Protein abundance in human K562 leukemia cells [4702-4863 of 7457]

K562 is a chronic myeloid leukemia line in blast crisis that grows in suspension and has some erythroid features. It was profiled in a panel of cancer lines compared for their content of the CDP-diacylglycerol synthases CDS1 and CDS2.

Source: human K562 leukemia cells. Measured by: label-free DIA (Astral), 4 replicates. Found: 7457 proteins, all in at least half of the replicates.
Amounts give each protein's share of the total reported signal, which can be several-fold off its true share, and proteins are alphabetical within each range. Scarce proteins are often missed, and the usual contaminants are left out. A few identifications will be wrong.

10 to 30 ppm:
  AGO4/AGO3/AGO1
  ATF6
  ATP11C
  B4GALT1
  BAG1
  CCDC127
  CDC25C
  CKM
  CPTP
  DNTTIP1
  DPYSL2
  ERCC4
  GAMT
  GATC
  GBA1
  GSTCD
  GTPBP6
  HIRA
  INF2
  INTS4
  JUNB
  KHK
  KMT5C
  LDLRAP1
  MAN1A2
  MTMR1
  NAT1
  NDUFAF6
  NOMO2
  OC90
  OTUD5
  PAN2
  PCIF1
  PNPLA6
  POM121/POM121C
  RAP2C
  STARD3NL
  TAF12
  TAF9
  TRAM1
  UBE2B
  VANGL1
  VPS13A
  ZKSCAN8
  ZNF143
  ZNF384
  ZNF8
  ZNF830

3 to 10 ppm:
  ACAD8
  AFF1
  ARHGAP12
  ARHGEF18
  ATG9A
  ATRX
  B4GALT3
  BRPF1
  C19orf47
  C5orf22
  C6orf47
  CA13
  CALCOCO2
  CBX4
  CCP110
  CDC7
  CDK5RAP1
  CEP55
  CEP85
  CFL2
  CKAP2L
  CNOT6L
  CNOT8
  CXorf38
  CYBA
  DHX57
  DMAC2L
  DMD
  DYNLT3
  ERO1B
  FAM3A
  FIBP
  FOXJ3
  GALNT1
  GLA
  GSTZ1
  GTSE1
  HOMEZ
  HSD17B7
  INO80E
  INTS10
  ITSN1
  L1RE1
  LAMTOR2
  LMTK2
  MADD
  MAPK8
  MCRIP2
  MED19
  MED23
  MFSD1
  MTCL2
  MTFR2
  MTMR9
  NAA20
  NADSYN1
  NAGA
  NAV1
  NFIC
  OSBPL11
  PAPOLG
  PBXIP1
  PCBD2
  PDCL
  PHRF1
  PLBD2
  PMF1
  POGK
  POLR3K
  PPP1R13L
  PPP1R21
  PRRC2B
  PUS3
  PXK
  PYGM
  QSOX2
  RAB29
  RABAC1
  RABEP1
  RABEP2
  RCCD1
  RNPC3
  SETX
  SHCBP1
  SKA3
  SLC25A15
  SLMAP
  SNX11
  SPECC1
  SSBP3
  STX8
  SYNE3
  TCF20
  TCF25
  THTPA
  TMLHE
  TOM1L1
  TRIM41
  TRIP11
  TSEN34
  TSPAN14
  TTC9C
  TUBGCP3
  TUT7
  USF2
  VPS37B
  WASHC1/WASH2P/WASH3P
  WDR20
  WDTC1
  ZC3H3
  ZNF131
  ZNF691
  ZWILCH
  ZYG11B